== Regulator of nucleoside diphosphate kinase (rnk) in Escherichia coli [P0AFW4] ==

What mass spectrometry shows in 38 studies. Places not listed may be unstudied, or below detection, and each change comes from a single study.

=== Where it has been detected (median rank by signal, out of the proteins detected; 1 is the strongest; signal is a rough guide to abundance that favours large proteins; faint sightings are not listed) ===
- cultured cells: #850 of 1900 (29 studies, middle half 710 to 1100)
- adhered cells: #640 of 950 (1 study)
- cultured cells (Escherichia coli with Piromyces finnis): #830 of 1600 (1 study)
- biofilm: #1000 of 2200 (2 studies, 670 to 1400)
- cultured cells (Escherichia coli with Escherichia phage hildybeyeler): #1200 of 2400 (1 study)
- cultured cells (Escherichia coli with Escherichia virus T7): #1500 of 2700 (1 study)

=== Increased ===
- norvaline added vs no addition, editing-deficient IleRS, in Escherichia coli K-12 cells: 1.7× (n=4)
- rpoB H526Y mutant vs wild type, in Escherichia coli MG1655 cultures grown to mid-log phase: 5.2× (n=3)
- exponential phase vs lag phase, in Escherichia coli K-12 DH5α cells grown in M9LB medium: 1.4× (n=3)
- evolved K4Me2 vs K4e parental strain, during mevalonate production, in engineered formatotrophic Escherichia coli K4 strains carrying the mevalonate pathway plasmid: 2.2× (n=4)
- evolved K4Me1 vs K4e parental strain, in engineered formatotrophic Escherichia coli K4 strains: 3.2× (n=3)
- evolved K4Me2 vs K4e parental strain, in engineered formatotrophic Escherichia coli K4 strains: 4.3× (n=3)
- glucose plus casamino acids vs glucose only, wild type, in Escherichia coli BW25113 cells grown in M9 minimal medium: 1.8× (n=3)

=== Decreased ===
- 90 min outgrowth vs stationary phase (0 min), in Escherichia coli K-12 cells growing in LB: 2.8× (n=2)
- carbon starvation (4 h in M9 salts without carbon) vs exponential growth in LB, in Escherichia coli K-12 cultures grown in LB: quantified only in exponential (n=2)
- early stationary phase vs exponential phase, in Escherichia coli K-12 DH5α cells grown in M9LB medium: 2.2× (n=3)
- nitroxoline-resistant mutant M7 vs wild type, in Escherichia coli ATCC 25922 grown to early stationary phase in Mueller-Hinton broth: 2.5× (n=4)
- Resc4 expression vs natural metC expression, in soluble fraction of E. coli delta metC cells grown in minimal medium to stationary phase: quantified only in metC soluble (n=3)